Trypanosoma cruzi Tc00.1047053508777.100 – Cyclin 1, putative

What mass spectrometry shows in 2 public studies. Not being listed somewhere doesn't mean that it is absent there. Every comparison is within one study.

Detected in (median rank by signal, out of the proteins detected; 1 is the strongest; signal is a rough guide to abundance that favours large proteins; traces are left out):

cultured cells | rank 830 of 1900 (1 study)
epimastigotes | rank 1800 of 7500 (1 study)
cultured cells | rank 1000 of 1900 (1 study)
amastigotes | rank 2300 of 4700 (1 study)